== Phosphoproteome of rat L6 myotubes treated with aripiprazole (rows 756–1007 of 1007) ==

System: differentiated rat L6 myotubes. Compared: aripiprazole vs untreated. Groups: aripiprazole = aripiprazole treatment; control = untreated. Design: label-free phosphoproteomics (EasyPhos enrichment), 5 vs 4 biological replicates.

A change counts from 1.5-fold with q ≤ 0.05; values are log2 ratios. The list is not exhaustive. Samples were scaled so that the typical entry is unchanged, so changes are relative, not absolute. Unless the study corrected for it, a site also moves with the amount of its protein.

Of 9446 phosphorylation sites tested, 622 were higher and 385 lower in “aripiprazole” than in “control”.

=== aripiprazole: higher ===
- Histone-lysine N-methyltransferase SETDB1 (Setdb1 S1042) [D4A081] | +1.0
- GTPase activating protein and VPS9 domains 1 (Gapvd1 S593 and/or S596) [D4A022] | +1.0
- Phosphatidylinositol 3,4,5-trisphosphate 5-phosphatase 2 (Inppl1 S922) [Q9WVR3] | +1.0
- Tensin 1 (Tns1 S638) [F1LN42] | +1.0
- SLIT-ROBO Rho GTPase-activating protein 3 (Srgap3 S410 and/or S413) [F1M5M9] | +1.0
- Deoxynucleotidyltransferase, terminal, interacting protein 2 (Dnttip2 S358) [D3ZHM7] | +1.0
- RAN binding protein 3 (Ranbp3 S61) [M0R5Q3] | +1.0
- SOS Ras/Rac guanine nucleotide exchange factor 1 (Sos1 S1120) [D4A3T0] | +1.0
- Pleckstrin homology domain-containing family F member 2 (Plekhf2 S230) [B1WBV4] | +1.0
- CAP-Gly domain-containing linker protein 2 (Clip2/Clip1 S353) [O55156] | +1.0
- Microtubule-associated protein 1A (Map1a S1453) [P34926] | +1.0
- Saccharopine dehydrogenase-like oxidoreductase (Sccpdh S215) [Q6AY30] | +1.0
- AT hook containing transcription factor 1 (Ahctf1 S1862) [D3ZZZ0] | +1.0
- Lymphocyte specific 1, isoform CRA_a (Lsp1 S169) [Q4QQV6] | +1.0
- Lymphocyte specific 1, isoform CRA_a (Lsp1 T167) [Q4QQV6] | +1.0
- Unconventional myosin-XVIIIa (Myo18a T79) [D3ZFD0] | +1.0
- Serine/threonine-protein kinase PAK 3 (Pak3 S205) [Q62829] | +1.0
- Angiomotin-like 1 (Amotl1 S804) [F1LZQ6] | +1.0
- Nucleosome assembly protein 1-like 4 (Nap1l4 S5) [Q5U2Z3] | +1.0
- Heterogeneous nuclear ribonucleoprotein K (Hnrnpk S379) [P61980] | +1.0
- RNA helicase (Ddx3x S594) [A0A0G2K719] | +1.0
- Zyxin (Zyx S284) [D4A7U1] | +1.0
- Proton myo-inositol cotransporter (Slc2a13 S624) [Q921A2] | +1.0
- BAR/IMD domain-containing adapter protein 2-like 1 (Baiap2l1 S423) [Q3KR97] | +1.0
- DDB1- and CUL4-associated factor 10 (Dcaf10 S353) [D4A8G6] | +1.0
- Centrosomal protein 131 (Cep131 S206) [D4AEL8] | +1.0
- Nonsense-mediated mRNA decay factor SMG9 (Smg9 S7) [Q5PQS6] | +1.0
- Synaptopodin 2-like (Synpo2l S351) [D3ZZ68] | +1.0
- Pericentriolar material 1 (Pcm1 S93) [A0A0G2K0X1] | +1.0
- Dmx-like 2 (Dmxl2 S1142 and/or S1145) [F1M3W5] | +1.0
- Tetratricopeptide repeat domain 28 (Ttc28 S1262) [D3ZXP1] | +0.9
- Breast cancer anti-estrogen resistance protein 3 homolog (Bcar3 S375) [D3ZAZ5] | +0.9
- Actin binding LIM protein family, member 3 (Ablim3 S412) [F1M8U2] | +0.9
- Golgin B1 (Golgb1 S2937) [G3V6A8] | +0.9
- Mitogen-activated protein kinase kinase kinase kinase (Map4k5 S335) [D3ZHL6] | +0.9
- Tight junction protein ZO-1 (Tjp1 S294) [A0A0G2K2P5] | +0.9
- Stromal interaction molecule 2 (Stim2 S716) [D4A5X1] | +0.9
- Heterogeneous nuclear ribonucleoprotein A1 (Hnrnpa1 S2) [P04256] | +0.9
- Cmtm7 S5 [D4A768] | +0.9
- Cmtm7 S2 [D4A768] | +0.9
- TP53-binding protein 1 (Tp53bp1 S80) [F1M842] | +0.9
- Rab11 family-interacting protein 2 (Rab11fip2 S390) [D3ZD48] | +0.9
- Serine/threonine/tyrosine interacting like 2 (Styxl2 S500) [D3ZRM0] | +0.9
- Synaptopodin 2-like (Synpo2l S375) [D3ZZ68] | +0.9
- Leucine-rich single-pass membrane protein 1 (Lsmem1 S24) [D3ZU79] | +0.9
- Afadin (Afdn T1337) [O35889] | +0.9
- Afadin (Afdn T1341) [O35889] | +0.9
- Rho GDP-dissociation inhibitor 1 (Arhgdia S34) [Q5XI73] | +0.9
- UPF0688 protein C1orf174 homolog (RGD1304567 S25) [G3V981] | +0.9
- Angiomotin-like protein 2 (Amotl2 S753 and/or S756) [G3V735] | +0.9
- 17S U2 SnRNP complex component HTATSF1 (Htatsf1 T748) [D4A997] | +0.9
- A-kinase anchor protein 6 (Akap6 S1653) [Q9WVC7] | +0.9
- LIM domain 7 (Lmo7 S1043) [A0A0G2K8R3] | +0.9
- Na(+)/H(+) exchange regulatory cofactor NHE-RF1 (Nherf1 S291) [Q9JJ19] | +0.9
- HEAT repeat-containing protein 6 (Heatr6 S711) [A1EC95] | +0.9
- Cyclic AMP-dependent transcription factor ATF-7 (Atf7 T53) [G3V7X9] | +0.9
- Cyclic AMP-dependent transcription factor ATF-7 (Atf7 T51) [G3V7X9] | +0.9
- Rho guanine nucleotide exchange factor 17 (Arhgef17 S995) [A0A0G2JXT9] | +0.9
- TBC1 domain family member 1 (Tbc1d1 S662) [D4AC16] | +0.9
- Transformer-2 protein homolog beta (Tra2b S26) [P62997] | +0.9
- Regulator of nonsense transcripts 1 (Upf1 S1094) [F1LY19] | +0.9
- Receptor expression-enhancing protein 4 (Reep4 S152) [Q4QQW1] | +0.9
- 5'-AMP-activated protein kinase catalytic subunit alpha-1 (Prkaa1/Prkaa2 T183) [P54645] | +0.9
- SPATS2-like protein (Spats2l S531) [Q5U2T3] | +0.9
- Cytochrome b-245 chaperone 1 (Cybc1 S168 and/or S170) [Q6AYA6] | +0.9
- Serine/threonine-protein kinase WNK3 (Wnk3 S1399) [D4A7Z8] | +0.9
- Casein kinase I isoform delta (Csnk1d S384) [Q06486] | +0.9
- TP53-binding protein 1 (Tp53bp1 S83) [F1M842] | +0.9
- Pleckstrin homology domain-containing family M member 1 (Plekhm1 S488) [Q5PQS0] | +0.9
- Target of myb1 homolog (Chicken) (Tom1 S376) [Q5XI21] | +0.8
- Ral GTPase-activating protein subunit alpha-1 (Ralgapa1 S798) [O55007] | +0.8
- Glycylpeptide N-tetradecanoyltransferase (Nmt2 S68) [F1M110] | +0.8
- Glycylpeptide N-tetradecanoyltransferase (Nmt2 S70) [F1M110] | +0.8
- Intersectin-1 (Itsn1 S318) [Q9WVE9] | +0.8
- MORC family CW-type zinc finger 3 (Morc3 S300) [D4A552] | +0.8
- GTPase activating protein and VPS9 domains 1 (Gapvd1 S818) [D4A022] | +0.8
- Fos-related antigen 2 (Fosl2 S320) [P51145] | +0.8
- Serine/threonine/tyrosine interacting like 2 (Styxl2 S734) [D3ZRM0] | +0.8
- Centrosomal protein 350 (Cep350 S1255 and/or S1258) [F1LPD3] | +0.8
- Heat shock protein beta-1 (Hspb1 S86) [P42930] | +0.8
- Tau tubulin kinase 2 (Ttbk2 S750 and/or S755) [D3ZN60] | +0.8
- Serine/threonine-protein kinase WNK1 (Wnk1 S2116) [Q9JIH7] | +0.8
- non-specific serine/threonine protein kinase (Rps6kc1 S562) [D3Z991] | +0.8
- Serine/threonine-protein kinase MRCK alpha (Cdc42bpa S1651 and/or S1654) [O54874] | +0.8
- MOB kinase activator 1A (Mob1a T35) [Q3T1J9] | +0.8
- Catenin delta 1 (Ctnnd1 S349 and/or S352) [D3ZZZ9] | +0.8
- F-box only protein 30 (Fbxo30 S379) [Q5XI67] | +0.8
- TBC1 domain family member 1 (Tbc1d1 S231) [D4AC16] | +0.8
- Spermatogenesis associated 13 (Spata13 S240) [D3ZWB4] | +0.8
- Zinc transporter ZIP6 (Slc39a6 S461) [Q4V887] | +0.8
- non-specific serine/threonine protein kinase (Rps6kc1 S559) [D3Z991] | +0.8
- MAP/microtubule affinity-regulating kinase 3 (Mark3 S383) [Q8VHF0] | +0.8
- ARF GTPase-activating protein GIT1 (Git1 S605) [Q9Z272] | +0.8
- Regulator of nonsense transcripts 1 (Upf1 S1091) [F1LY19] | +0.8
- RNA-binding motif protein, X chromosome retrogene-like (Rbmxrtl S329) [P84586] | +0.8
- Paxillin (Pxn S335) [Q66H76] | +0.8
- Mediator of RNA polymerase II transcription subunit 24 (Med24 S860) [Q4V8B3] | +0.8
- SERPINE1 mRNA-binding protein 1 (Serbp1 S243) [Q6AXS5] | +0.8
- Cytoplasmic dynein 1 light intermediate chain 1 (Dync1li1 S414) [Q9QXU8] | +0.8
- Synaptopodin 2-like (Synpo2l S372) [D3ZZ68] | +0.8
- Vesicle-associated membrane protein 3 (Vamp3/Vamp2 S67) [P63025] | +0.8
- BMS1 ribosome biogenesis factor (Bms1 S639) [A0A096MJ94] | +0.8
- RALBP1 associated Eps domain containing 1 (Reps1 S220 and/or S221) [A0A0G2JZY3] | +0.8
- G1/S-specific cyclin-D3 (Ccnd3 S265) [P48961] | +0.8
- Ral GTPase-activating protein subunit alpha-1 (Ralgapa1 S796) [O55007] | +0.8
- Microtubule-associated protein 1B (Map1b S1432 and/or S1436) [P15205] | +0.8
- Intersectin 2 (Itsn2 S211) [M0R7A6] | +0.8
- TATA element modulatory factor 1 (Tmf1 S327) [A0A0G2JZ48] | +0.8
- TATA element modulatory factor 1 (Tmf1 S330) [A0A0G2JZ48] | +0.8
- Myocyte-specific enhancer factor 2A (Mef2a T108) [Q2MJT0] | +0.8
- A-kinase anchoring protein 9 (Akap9 S1256) [F1LPB4] | +0.8
- GRIP1-associated protein 1 (Gripap1 S665) [Q9JHZ4] | +0.7
- Serine/threonine-protein kinase (Prkd3 S41 and/or S44) [D4A229] | +0.7
- Nestin (Nes S784) [P21263] | +0.7
- Ceramide transfer protein (Cert1 S377) [D4ACN6] | +0.7
- Rho-associated protein kinase 2 (Rock2 S1374) [Q62868] | +0.7
- Pleckstrin homology domain-containing family F member 2 (Plekhf2 S226) [B1WBV4] | +0.7
- E3 ubiquitin protein ligase (Rnf20 S138) [D3ZYQ9] | +0.7
- Protein phosphatase 1, regulatory subunit 13 like (Ppp1r13l S73) [F1LW07] | +0.7
- Scaffold attachment factor B1 (Safb S623) [O88453] | +0.7
- ARF GTPase-activating protein GIT1 (Git1 S573) [Q9Z272] | +0.7
- A-kinase anchor protein 13 (Akap13 S1838) [F1M3G7] | +0.7
- 5'-AMP-activated protein kinase catalytic subunit alpha-1 (Prkaa1 S496) [P54645] | +0.7
- Protein cordon-bleu (Cobl S34) [D3ZUI5] | +0.7
- GTPase activating protein and VPS9 domains 1 (Gapvd1 S767) [D4A022] | +0.7
- Nexilin (Nexn S330) [Q9Z2J4] | +0.7
- Serine/threonine-protein kinase WNK1 (Wnk1 S165) [Q9JIH7] | +0.7
- GRIP1-associated protein 1 (Gripap1 S662) [Q9JHZ4] | +0.7
- ubiquitinyl hydrolase 1 (Otud4 S917 and/or S923) [F1M7Q7] | +0.7
- Signal-induced proliferation-associated 1 like 3 (Sipa1l3 S1541) [F1LYG2] | +0.7
- ARF GTPase-activating protein GIT1 (Git1 S601) [Q9Z272] | +0.7
- SZT2 subunit of KICSTOR complex (Szt2 S1640) [D3ZUQ8] | +0.7
- Protein LYRIC (Mtdh S297) [Q9Z1W6] | +0.7
- Ankyrin repeat domain containing 50 (Ankrd50 S1183) [F1LWB9] | +0.7
- Neuron navigator 2 (Nav2 S1861) [A0A0G2K833] | +0.7
- Protein CUSTOS (Custos S238) [Q5I034] | +0.7
- Protein cordon-bleu (Cobl S31) [D3ZUI5] | +0.7
- Tetratricopeptide repeat protein 1 (Ttc1 S31) [Q66H09] | +0.7
- Tight junction protein ZO-1 (Tjp1 S300) [A0A0G2K2P5] | +0.7
- Tight junction protein ZO-1 (Tjp1 S297) [A0A0G2K2P5] | +0.7
- Splicing regulator ARVCF (Arvcf S204) [B4F7F3] | +0.6
- Thymosin beta-4 (Tmsb4x S2) [P62329] | +0.6
- Ahnak2 S3891 [F1LUD3] | +0.6
- RNA-binding protein 3 (Rbm3 S145) [Q925G0] | +0.6
- MCC regulator of WNT signaling pathway (Mcc S125) [A0A0G2K6G7] | +0.6
- Palldl1 S74 [F1LP78] | +0.6
- C-Jun-amino-terminal kinase-interacting protein 4 (Spag9 S258) [E9PSJ4] | +0.6
- Nipped-B protein (Nipbl S556) [A0A0G2K0J4] | +0.6
- Death-associated protein kinase 3 (Dapk3 S313) [O88764] | +0.6
- Scaffold attachment factor B1 (Safb T362) [O88453] | +0.6
- non-specific serine/threonine protein kinase (Map4k4 S615) [A0A0G2K7W4] | +0.6
- non-specific serine/threonine protein kinase (Nek9 S764) [A0A0G2K8N9] | +0.6
- Disks large homolog 5 (Dlg5 S756) [D4A3K3] | +0.6
- Tyrosine-protein phosphatase non-receptor type 21 (Ptpn21 S377) [Q62728] | +0.6
- Zinc finger and BTB domain containing 21 (Zbtb21 S463) [D3ZVF2] | +0.6
- Zinc finger and BTB domain containing 21 (Zbtb21 T459) [D3ZVF2] | +0.6
- FACT complex subunit (Supt16h S982 and/or S986) [D4A4J0] | +0.6
- SLIT-ROBO Rho GTPase-activating protein 1 (Srgap1 S816) [F1M287] | +0.6
- Microtubule-actin cross-linking factor 1 (Macf1 S60) [D3ZHV2] | +0.6
- Tyrosine-protein phosphatase non-receptor type 21 (Ptpn21 S374) [Q62728] | +0.6
- GRIP1-associated protein 1 (Gripap1 S661) [Q9JHZ4] | +0.6
- SET binding factor 1 (Sbf1 T1137) [M0RAP5] | +0.6

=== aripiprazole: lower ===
- Similar to human chromosome 1 open reading frame 198 (C19h1orf198 S176) [D3ZY47] | -0.9
- Eukaryotic translation initiation factor 4B (Eif4b S207) [Q5RKG9] | -0.9
- Nuclear receptor coactivator 7 (Ncoa7 S212) [F1LWN1] | -0.9
- La ribonucleoprotein 1, translational regulator (Larp1 T701) [F1M062] | -0.9
- Pleckstrin homology domain-containing family M member 1 (Plekhm1 S433) [Q5PQS0] | -0.9
- RCG58016 (C2cd2l T672) [Q5U2P5] | -0.9
- Erbb2 interacting protein (Erbin S979) [M0R9T2] | -0.9
- Synaptopodin 2-like (Synpo2l S876) [D3ZZ68] | -0.9
- Synaptopodin 2-like (Synpo2l T873) [D3ZZ68] | -0.9
- Inactive tyrosine-protein kinase PEAK1 (Peak1 T279) [D4A563] | -0.9
- Sorting nexin 29 (Snx29 S268) [D3ZMN5] | -0.9
- Calcium/calmodulin-dependent protein kinase type II subunit gamma (Camk2g T380) [P11730] | -0.9
- Tetratricopeptide repeat protein 17 (Ttc17 S941) [B5DEL3] | -0.9
- Protein-tyrosine-phosphatase (Ptpn14 T579) [A0A0G2K2N0] | -0.8
- FERM, ARHGEF and pleckstrin domain-containing protein 1 (Farp1 S336 and/or S340) [F1LYQ8] | -0.8
- Protein Smaug homolog 1 (Samd4a S67) [B5DF21] | -0.8
- Disks large-associated protein 4 (Dlgap4 S973) [P97839] | -0.8
- Calcium/calmodulin-dependent protein kinase kinase 2 (Camkk2 S132) [O88831] | -0.8
- non-specific serine/threonine protein kinase (Sik2 S640) [A0A0G2JTL2] | -0.8
- IQ motif and SEC7 domain-containing protein 1 (Iqsec1 S180) [A0A0G2JUG7] | -0.8
- Myristoylated alanine-rich C-kinase substrate (Marcks S156) [P30009] | -0.8
- Myristoylated alanine-rich C-kinase substrate (Marcks S160) [P30009] | -0.8
- Zinc finger protein 358 (Zfp358 S112 and/or S120) [D3ZRG3] | -0.8
- Protein TANC1 (Tanc1 S64) [Q6F6B3] | -0.8
- Serine/threonine-protein kinase BRSK1 (Brsk1 S399 and/or S413) [B2DD29] | -0.8
- Eukaryotic translation initiation factor 5B (Eif5b T287) [B2GUV7] | -0.8
- Filamin-C (Flnc S2237) [D3ZHA0] | -0.8
- Transmembrane protein 63B (Tmem63b S113) [D4A105] | -0.8
- SLAIN motif family, member 2 (Slain2 S55) [G3V6A2] | -0.8
- LIM domain binding 3 (Ldb3 S112) [A0A096MKD4] | -0.8
- cAMP regulated phosphoprotein 21 (Arpp21 S32) [D3ZQR3] | -0.8
- SLAIN motif family, member 2 (Slain2 S63) [G3V6A2] | -0.8
- Regulation of nuclear pre-mRNA domain containing 2 (Rprd2 S594) [A0A0G2JTD1] | -0.8
- Pleckstrin homology domain-containing family M member 1 (Plekhm1 S430) [Q5PQS0] | -0.8
- Nuclear receptor coactivator 7 (Ncoa7 S209) [F1LWN1] | -0.8
- Rho guanine nucleotide exchange factor 17 (Arhgef17 S377 and/or S381) [A0A0G2JXT9] | -0.8
- Protein kinase C epsilon type (Prkce S368) [P09216] | -0.8
- Pleckstrin homology domain containing O2 (Plekho2 S402) [D3Z9K4] | -0.8
- CRK SH3-binding GNRP (Rapgef1 S360) [F1M8L9] | -0.8
- Microtubule-associated protein 1S (Map1s S657) [P0C5W1] | -0.8
- KN motif and ankyrin repeat domain-containing protein 2 (Kank2 S561) [D3ZD05] | -0.8
- Ubiquitin carboxyl-terminal hydrolase (Usp24 S1296) [F1LSM0] | -0.8
- Ngfi-A binding protein 2 (Nab2 S154 and/or S157) [D4A4F4] | -0.8
- Rab11 family-interacting protein 5 (Rab11fip5 S152) [A0A0G2K1W1] | -0.8
- Protein transport protein sec16 (Sec16a S1017) [D3ZN76] | -0.8
- Emerin (Emd S69) [Q63190] | -0.8
- Neurabin-2 (Ppp1r9b S100) [O35274] | -0.8
- LIM domain and actin-binding protein 1 (Lima1 S608) [F1LR10] | -0.7
- LIM domain and actin-binding protein 1 (Lima1 S603) [F1LR10] | -0.7
- FERM domain containing 4B (Frmd4b S920) [F1LZB7] | -0.7
- Erbb2 interacting protein (Erbin S883) [M0R9T2] | -0.7
- Emerin (Emd S72) [Q63190] | -0.7
- Arf-GAP domain and FG repeat-containing protein 1 (Agfg1 T177) [Q4KLH5] | -0.7
- FHF complex subunit HOOK-interacting protein 1B (Fhip1b S524) [Q66H54] | -0.7
- Oxysterol-binding protein (Osbpl11 S192) [B5DF74] | -0.7
- Proline-rich coiled-coil 2B (Prrc2b S415) [D3ZZ51] | -0.7
- C2 calcium-dependent domain containing 5 (C2cd5 S293) [D4A5B3] | -0.7
- Scavenger receptor class F, member 2 (Scarf2 S488) [D3ZBQ5] | -0.7
- Etoposide-induced protein 2.4 homolog (Ei24 S326 and/or S330) [Q4KM77] | -0.7
- Rho family-interacting cell polarization regulator 1 (Ripor1 T351) [Q4FZU8] | -0.7
- DENN domain containing 1A (Dennd1a S548) [A0A0G2K6J1] | -0.7
- FERM, ARHGEF and pleckstrin domain-containing protein 1 (Farp1 S370 and/or T371) [F1LYQ8] | -0.7
- Pleckstrin and Sec7 domain containing 3 (Psd3 S481 and/or S490) [D4A404] | -0.7
- Unk zinc finger (Unk S384) [D3ZV40] | -0.7
- Filamin-C (Flnc S2656) [D3ZHA0] | -0.7
- Leucine zipper protein 1 (Luzp1 S612) [Q9ESV1] | -0.7
- RNA-binding protein 33 (Rbm33 S1024) [D3ZTA8] | -0.7
- La ribonucleoprotein 6, translational regulator (Larp6 S447 and/or S451) [D3ZCR5] | -0.7
- Dock1 S1860 [D3ZZW1] | -0.7
- Testis expressed 2 (Tex2 S266) [G3V9L1] | -0.7
- Rab11 family-interacting protein 5 (Rab11fip5 S1058) [A0A0G2K1W1] | -0.7
- RPTOR independent companion of MTOR, complex 2 (Rictor S1165) [F1M4J0] | -0.6
- RPTOR independent companion of MTOR, complex 2 (Rictor S1162) [F1M4J0] | -0.6
- Arf-GAP domain and FG repeat-containing protein 1 (Agfg1 S181) [Q4KLH5] | -0.6
- Rho guanine nucleotide exchange factor 12 (Arhgef12 S41) [D3ZYR0] | -0.6
- Runt-related transcription factor 1 (Runx1 T14 and/or S21) [Q63046] | -0.6
- RPTOR independent companion of MTOR, complex 2 (Rictor S1272) [F1M4J0] | -0.6
- Otud7b S100 [D3ZH40] | -0.6
- Eukaryotic translation initiation factor 4E-binding protein 1 (Eif4ebp1 T69) [Q62622] | -0.6
- Beta-1-syntrophin (Sntb1 S88) [D3ZWC6] | -0.6
- LIM domain-containing protein 1 (Limd1 S233) [B5DEH0] | -0.6
- Protein-tyrosine-phosphatase (Ptpn14 S578) [A0A0G2K2N0] | -0.6
- Serine/threonine-protein kinase MARK2 (Mark2 S390) [O08679] | -0.6
- Microtubule-associated protein 6 (Map6 S747) [Q63560] | -0.6
- Unk zinc finger (Unk S378) [D3ZV40] | -0.6
- Caveolae-associated protein 2 (Cavin2 S287) [Q66H98] | -0.6
- Autophagy related 2B (Atg2b S1483) [F1MAF8] | -0.6
- DEP domain containing MTOR-interacting protein (Deptor S244) [F1M8Y4] | -0.6
- Protein Smaug homolog 1 (Samd4a S472) [B5DF21] | -0.6
- Caveolae-associated protein 2 (Cavin2 S292) [Q66H98] | -0.6